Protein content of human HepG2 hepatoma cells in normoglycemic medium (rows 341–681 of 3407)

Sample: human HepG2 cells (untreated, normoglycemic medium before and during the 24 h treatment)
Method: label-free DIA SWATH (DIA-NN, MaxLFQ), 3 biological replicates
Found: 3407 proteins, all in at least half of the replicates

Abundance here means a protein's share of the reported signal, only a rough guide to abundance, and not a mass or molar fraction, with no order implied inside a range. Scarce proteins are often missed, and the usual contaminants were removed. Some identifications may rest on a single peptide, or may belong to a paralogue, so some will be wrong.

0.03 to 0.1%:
ACAA1 – 3-ketoacyl-CoA thiolase, peroxisomal
ACAA2 – 3-ketoacyl-CoA thiolase, mitochondrial
ACADSB – Short/branched chain specific acyl-CoA dehydrogenase, mitochondrial
ACOT1 – Acyl-coenzyme A thioesterase 1
ACOT7 – Cytosolic acyl coenzyme A thioester hydrolase
ACOX1 – Peroxisomal acyl-coenzyme A oxidase 1
ACP1 – Low molecular weight phosphotyrosine protein phosphatase
ACSL3 – Fatty acid CoA ligase Acsl3
ACSS3 – Acyl-CoA synthetase short-chain family member 3, mitochondrial
ACTN1 – Alpha-actinin-1
ACTR2 – Actin-related protein 2
ACTR3 – Actin-related protein 3
AGT – Angiotensinogen
AIFM1 – Apoptosis-inducing factor 1, mitochondrial
AIMP1 – Aminoacyl tRNA synthase complex-interacting multifunctional protein 1
AKR1C3 – Aldo-keto reductase family 1 member C3
ALDH6A1 – Methylmalonate-semialdehyde/malonate-semialdehyde dehydrogenase [acylating], mitochondrial
APEX1 – DNA repair nuclease/redox regulator APEX1
APOE – Apolipoprotein E
ARID1B – AT-rich interactive domain-containing protein 1B
ARPC1B – Actin-related protein 2/3 complex subunit 1B
ASGR1 – Asialoglycoprotein receptor 1
ASS
ATP1B1 – Sodium/potassium-transporting ATPase subunit beta-1
ATP1B3 – Sodium/potassium-transporting ATPase subunit beta-3
ATXN10 – Ataxin-10
BAG6 – Large proline-rich protein BAG6
BCAP31 – B-cell receptor-associated protein 31
BLMH – Bleomycin hydrolase
BLVRA – Biliverdin reductase A
BUB3 – Mitotic checkpoint protein BUB3
CACYBP – Calcyclin-binding protein
CAD – Multifunctional protein CAD
CAND1 – Cullin-associated NEDD8-dissociated protein 1
CAPN1 – Calpain-1 catalytic subunit
CAPZB – F-actin-capping protein subunit beta
CBX3 – Chromobox protein homolog 3
CCAR2 – Cell cycle and apoptosis regulator protein 2
CDC37 – Hsp90 co-chaperone Cdc37
CDC42 – Cell division control protein 42 homolog
CES2 – Cocaine esterase
CFI – Complement factor I
CHORDC1 – Cysteine and histidine-rich domain-containing protein 1
CKAP4 – Cytoskeleton-associated protein 4
CLIC5 – Chloride intracellular channel protein 5
CLTA – Clathrin light chain A
CNDP2 – Cytosolic non-specific dipeptidase
CNN3 – Calponin-3
CNP – 2',3'-cyclic-nucleotide 3'-phosphodiesterase
CNPY2 – Protein canopy homolog 2
COPB1 – Coatomer subunit beta
COPB2 – Coatomer subunit beta'
COPE – Coatomer subunit epsilon
COPG
CORO1C – Coronin-1C
COX4I1 – Cytochrome c oxidase subunit 4 isoform 1, mitochondrial
COX6B1 – Cytochrome c oxidase subunit 6B1
CSTB – Cystatin-B
CTTN – Src substrate cortactin
CYCS – Cytochrome c
DAD1 – Dolichyl-diphosphooligosaccharide--protein glycosyltransferase subunit DAD1
DDB1 – DNA damage-binding protein 1
DDX23 – Probable ATP-dependent RNA helicase DDX23
DDX3X – ATP-dependent RNA helicase DDX3X
DDX46 – Probable ATP-dependent RNA helicase DDX46
DDX48
DENR – Density-regulated protein
DKFZp586K0821 – NADH dehydrogenase [ubiquinone] iron-sulfur protein 3, mitochondrial
DLAT – Dihydrolipoyllysine-residue acetyltransferase component of pyruvate dehydrogenase complex, mitochondrial
DNAJA2 – DnaJ homolog subfamily A member 2
DNAJA3 – DnaJ homolog subfamily A member 3, mitochondrial
DNAJB1 – DnaJ homolog subfamily B member 1
DNAJB4 – DnaJ homolog subfamily B member 4
DNAJC8 – DnaJ homolog subfamily C member 8
DPYSL2 – Dihydropyrimidinase-related protein 2
DRIP4
DSP – Desmoplakin
DTYMK – Thymidylate kinase
DYNC1H1 – Cytoplasmic dynein 1 heavy chain 1
EBP – 3-beta-hydroxysteroid-Delta(8),Delta(7)-isomerase
EHHADH – Peroxisomal bifunctional enzyme
EIF2S2 – Eukaryotic translation initiation factor 2 subunit 2
EIF3E – Eukaryotic translation initiation factor 3 subunit E
EIF3F – Eukaryotic translation initiation factor 3 subunit F
EIF3G – Eukaryotic translation initiation factor 3 subunit G
EIF3L – Eukaryotic translation initiation factor 3 subunit L
EIF4B – Eukaryotic translation initiation factor 4B
EIF5 – Eukaryotic translation initiation factor 5
ELAVL1 – ELAV-like protein 1
EMG1 – Ribosomal RNA small subunit methyltransferase NEP1
EPPK1 – Epiplakin
ERO1A – ERO1-like protein alpha
ESD – S-formylglutathione hydrolase
EZR – Ezrin
FAH – Fumarylacetoacetase
FAM162A – Protein FAM162A
FAM8A1 – Protein FAM8A1
FDFT1 – Squalene synthase
FDPS – Farnesyl pyrophosphate synthase
FEN1 – Flap endonuclease 1
FH – Fumarate hydratase, mitochondrial
FKBP1A – Peptidyl-prolyl cis-trans isomerase FKBP1A
FKBP2 – Peptidyl-prolyl cis-trans isomerase FKBP2
FKBP4 – Peptidyl-prolyl cis-trans isomerase FKBP4
FLJ00124 – FLJ00124 protein
GALE – UDP-glucose 4-epimerase
GARS1 – Glycine--tRNA ligase
GART – Trifunctional purine biosynthetic protein adenosine-3
GCSH – Glycine cleavage system H protein, mitochondrial
GFPT1 – Glutamine--fructose-6-phosphate aminotransferase [isomerizing] 1
GLG1 – Golgi apparatus protein 1
GLOD4 – Glyoxalase domain-containing protein 4
GLS – Glutaminase kidney isoform, mitochondrial
GNA13 – Guanine nucleotide-binding protein subunit alpha-13
GNB1 – Guanine nucleotide-binding protein G(I)/G(S)/G(T) subunit beta-1
GPD1 – Glycerol-3-phosphate dehydrogenase [NAD(+)], cytoplasmic
GPT2 – Alanine aminotransferase 2
GRHPR – Glyoxylate reductase/hydroxypyruvate reductase
HADH – Hydroxyacyl-coenzyme A dehydrogenase, mitochondrial
HAGH – Hydroxyacylglutathione hydrolase, mitochondrial
hCG_21173
hCG_31253
hCG_39985 – ATP synthase subunit b
HDAC1 – Histone deacetylase 1
HDJ2
HEL-S-1
HEL-S-107 – Endoplasmic reticulum resident protein 29
HEL-S-165mP – Aldo-keto reductase family 1 member A1
HEL-S-66p
HEL-S-90n
HEL-S-94n
HEL32
HEXB – Beta-hexosaminidase subunit beta
HIP2
HLA-C – HLA class I histocompatibility antigen, C alpha chain
HMGB1 – High mobility group protein B1
HMGB2 – High mobility group protein B2
HNRPH3
HNRPK
HSD17B11 – Estradiol 17-beta-dehydrogenase 11
HSD17B4 – Peroxisomal multifunctional enzyme type 2
HSPH1 – Heat shock protein 105 kDa
ICAM1 – Intercellular adhesion molecule 1
IER3IP1 – Immediate early response 3-interacting protein 1
IGF2R – Cation-independent mannose-6-phosphate receptor
IMMT – MICOS complex subunit MIC60
ISOC1 – Isochorismatase domain-containing protein 1
ISOC2 – Isochorismatase domain-containing protein 2
ITGA2 – Integrin alpha-2
ITPA – Inosine triphosphate pyrophosphatase
IVD – Isovaleryl-CoA dehydrogenase, mitochondrial
JPT2 – Jupiter microtubule associated homolog 2
JUP – Junction plakoglobin
KHDRBS1 – KH domain-containing, RNA-binding, signal transduction-associated protein 1
KIAA0324 – KIAA0324
KIF21B – Kinesin-like protein KIF21B
KPNA2 – Importin subunit alpha-1
KPNA3 – Importin subunit alpha-4
KYNU – Kynureninase
LAMC1 – Laminin subunit gamma-1
LBR – Delta(14)-sterol reductase LBR
LGALS3BP – Galectin-3-binding protein
LMAN1 – Protein ERGIC-53
LMNB1 – Lamin-B1
LSM3 – U6 snRNA-associated Sm-like protein LSm3
LSM7 – U6 snRNA-associated Sm-like protein LSm7
LYPLA1 – Acyl-protein thioesterase 1
MAP4 – Microtubule-associated protein 4
MAPK15 – Mitogen-activated protein kinase 15
MAPKAPK5 – MAP kinase-activated protein kinase 5
MAPRE1 – Microtubule-associated protein RP/EB family member 1
MAT2A – S-adenosylmethionine synthase isoform type-2
MCM4 – DNA replication licensing factor MCM4
MCM7 – DNA replication licensing factor MCM7
MPST – 3-mercaptopyruvate sulfurtransferase
MRPS28 – Small ribosomal subunit protein bS1m
MSI2 – RNA-binding protein Musashi homolog 2
MTCH2 – Mitochondrial carrier homolog 2
MTHFD2 – Bifunctional methylenetetrahydrofolate dehydrogenase/cyclohydrolase, mitochondrial
MTTP – Microsomal triglyceride transfer protein large subunit
MYCBP – c-Myc-binding protein
MYH14 – Myosin-14
MYL12A – Myosin regulatory light chain 12A
MYL6 – Myosin light polypeptide 6
MYLK4 – Myosin light chain kinase family member 4
MYO1B – Unconventional myosin-Ib
NAGPA – N-acetylglucosamine-1-phosphodiester alpha-N-acetylglucosaminidase
NAP1L1 – Nucleosome assembly protein 1-like 1
NAP1L4 – Nucleosome assembly protein 1-like 4
NAT10 – RNA cytidine acetyltransferase
Nbla03646 – Delta(24)-sterol reductase
NDUFA5 – NADH dehydrogenase [ubiquinone] 1 alpha subcomplex subunit 5
NDUFA6 – NADH dehydrogenase [ubiquinone] 1 alpha subcomplex subunit 6
NDUFB10 – NADH dehydrogenase [ubiquinone] 1 beta subcomplex subunit 10
NDUFB11 – NADH dehydrogenase [ubiquinone] 1 beta subcomplex subunit 11, mitochondrial
NDUFB9 – NADH dehydrogenase [ubiquinone] 1 beta subcomplex subunit 9
NDUFS1 – NADH-ubiquinone oxidoreductase 75 kDa subunit, mitochondrial
NDUFS2 – NADH dehydrogenase [ubiquinone] iron-sulfur protein 2, mitochondrial
NDUFV1 – NADH dehydrogenase [ubiquinone] flavoprotein 1, mitochondrial
NDUFV2 – NADH dehydrogenase [ubiquinone] flavoprotein 2, mitochondrial
NEU1 – Sialidase-1
NIPSNAP1 – Protein NipSnap homolog 1
NOLC1 – Nucleolar and coiled-body phosphoprotein 1
NOP58 – Nucleolar protein 58
NPEPPS – Puromycin-sensitive aminopeptidase
NSF – Vesicle-fusing ATPase
NT5DC1 – 5'-nucleotidase domain-containing protein 1
NUDT5 – ADP-sugar pyrophosphatase
PABPC1 – Polyadenylate-binding protein 1
PABPC4 – Polyadenylate-binding protein 4
PAFAH1B1 – Platelet-activating factor acetylhydrolase IB subunit beta
PAFAH1B3 – Platelet-activating factor acetylhydrolase IB subunit alpha1
PAH – Phenylalanine-4-hydroxylase
PAIP1 – Polyadenylate-binding protein-interacting protein 1
PC – Pyruvate carboxylase, mitochondrial
PCK2 – Phosphoenolpyruvate carboxykinase [GTP], mitochondrial
PCMT1 – Protein-L-isoaspartate(D-aspartate) O-methyltransferase
PCYOX1 – Prenylcysteine oxidase 1
PCYT2 – Ethanolamine-phosphate cytidylyltransferase
PDCD5 – Programmed cell death protein 5
PDHA1 – Pyruvate dehydrogenase E1 component subunit alpha, somatic form, mitochondrial
PDHB – Pyruvate dehydrogenase E1 component subunit beta, mitochondrial
PECR – Peroxisomal trans-2-enoyl-CoA reductase
PEG10 – Retrotransposon-derived protein PEG10
PEPD – Xaa-Pro dipeptidase
PGM1 – Phosphoglucomutase-1
PGRMC1 – Membrane-associated progesterone receptor component 1
PON2 – Serum paraoxonase/arylesterase 2
PPA2 – Inorganic pyrophosphatase 2, mitochondrial
PPID – Peptidyl-prolyl cis-trans isomerase D
PPP1CA – Serine/threonine-protein phosphatase PP1-alpha catalytic subunit
PPP2R1A – Serine/threonine-protein phosphatase 2A 65 kDa regulatory subunit A alpha isoform
PREB – Guanine nucleotide-exchange factor SEC12
PRPF19 – Pre-mRNA-processing factor 19
PSMB3 – Proteasome subunit beta type-3
PSMB5 – Proteasome subunit beta type-5
PSMB6 – Proteasome subunit beta type-6
PSMC1 – 26S proteasome regulatory subunit 4
PSMC4 – 26S proteasome regulatory subunit 6B
PSMD11 – 26S proteasome non-ATPase regulatory subunit 11
PSMD12 – 26S proteasome non-ATPase regulatory subunit 12
PSMD13 – 26S proteasome non-ATPase regulatory subunit 13
PSMD14 – 26S proteasome non-ATPase regulatory subunit 14
PSMD2 – 26S proteasome non-ATPase regulatory subunit 2
PSMD6 – 26S proteasome non-ATPase regulatory subunit 6
PSMG2 – Proteasome assembly chaperone 2
PTBP2 – Polypyrimidine tract-binding protein 2
PTCD3 – Small ribosomal subunit protein mS39
PTDSS1 – Phosphatidylserine synthase 1
RAD18 – E3 ubiquitin-protein ligase RAD18
RAD23B – UV excision repair protein RAD23 homolog B
RANGAP1 – Ran GTPase-activating protein 1
RARS1 – Arginine--tRNA ligase, cytoplasmic
RCC2 – Protein RCC2
REEP6 – Receptor expression-enhancing protein 6
REXO2 – Oligoribonuclease, mitochondrial
RFC4 – Replication factor C subunit 4
RMND1 – Required for meiotic nuclear division protein 1 homolog
RNH1 – Ribonuclease inhibitor
RPE – Ribulose-phosphate 3-epimerase
RPL13 – Large ribosomal subunit protein eL13
RPL13A – Large ribosomal subunit protein uL13
RPL14 – Large ribosomal subunit protein eL14
RPL23A – Large ribosomal subunit protein uL23
RPL27 – Large ribosomal subunit protein eL27
RPL31 – Large ribosomal subunit protein eL31
RPL35A – Large ribosomal subunit protein eL33
RPL36 – Large ribosomal subunit protein eL36
RPL38 – Large ribosomal subunit protein eL38
RPL6 – Large ribosomal subunit protein eL6
RPL7A – Large ribosomal subunit protein eL8
RPL8 – Large ribosomal subunit protein uL2
RPS24 – Small ribosomal subunit protein eS24
RPS27L – Ribosomal protein eS27-like
RPS29 – Small ribosomal subunit protein uS14
RPS4Y1 – Small ribosomal subunit protein eS4, Y isoform 1
RPS6KA3 – Ribosomal protein S6 kinase alpha-3
RUVBL1 – RuvB-like 1
RUVBL2 – RuvB-like 2
S100A6 – Protein S100-A6
SAE1 – SUMO-activating enzyme subunit 1
SAP18 – Histone deacetylase complex subunit SAP18
SDHA – Succinate dehydrogenase [ubiquinone] flavoprotein subunit, mitochondrial
SEC13 – Protein SEC13 homolog
SEC16A – Protein transport protein Sec16A
SEC61A1 – Protein transport protein Sec61 subunit alpha isoform 1
SEPTIN2 – Septin-2
SERPINB6 – Serpin B6
serum
SF3B1 – Splicing factor 3B subunit 1
SLC16A3 – Monocarboxylate transporter 4
SLC1A5 – Neutral amino acid transporter B(0)
SLC25A1 – Tricarboxylate transport protein, mitochondrial
SLC2A3 – Solute carrier family 2, facilitated glucose transporter member 3
SNRP70
SNRPA – U1 small nuclear ribonucleoprotein A
SNRPA1 – U2 small nuclear ribonucleoprotein A'
SNRPD1 – Small nuclear ribonucleoprotein Sm D1
SNRPG – Small nuclear ribonucleoprotein G
SPCS3 – Signal peptidase complex subunit 3
SRP14 – Signal recognition particle 14 kDa protein
SRP9 – Signal recognition particle 9 kDa protein
SRSF9 – Serine/arginine-rich splicing factor 9
ST13 – Hsc70-interacting protein
STAU1 – Double-stranded RNA-binding protein Staufen homolog 1
STMN2 – Stathmin-2
SUCLG1 – Succinate--CoA ligase [ADP/GDP-forming] subunit alpha, mitochondrial
SYNCRIP – Heterogeneous nuclear ribonucleoprotein Q
TCEA1 – Transcription elongation factor A protein 1
TCOF1 – Treacle protein
TFRC – Transferrin receptor protein 1
THRAP3 – Thyroid hormone receptor-associated protein 3
TIMM50 – Mitochondrial import inner membrane translocase subunit TIM50
TLN1 – Talin-1
TM9SF4 – Transmembrane 9 superfamily member 4
TMCO1 – Calcium load-activated calcium channel
TMEM97 – Sigma intracellular receptor 2
TMPO
TOP1 – DNA topoisomerase 1
TPD52L2 – Tumor protein D54
TPP1 – Tripeptidyl-peptidase 1
TRIM28 – Transcription intermediary factor 1-beta
TSN – Translin
TTC37
TUBB3 – Tubulin beta-3 chain
TWF2 – Twinfilin-2
U2AF2 – Splicing factor U2AF 65 kDa subunit
UBE1L2
UBE2M – NEDD8-conjugating enzyme Ubc12
UFM1 – Ubiquitin-fold modifier 1
UGP2 – UTP--glucose-1-phosphate uridylyltransferase
UQCRB – Cytochrome b-c1 complex subunit 7
UQCRC2 – Cytochrome b-c1 complex subunit 2, mitochondrial
URLC2
USP14 – Ubiquitin carboxyl-terminal hydrolase 14
VDAC3 – Non-selective voltage-gated ion channel VDAC3
VPS26A – Vacuolar protein sorting-associated protein 26A
VSNL1 – Visinin-like protein 1
VTA1 – Vacuolar protein sorting-associated protein VTA1 homolog
XPNPEP1 – Xaa-Pro aminopeptidase 1
XPO1 – Exportin-1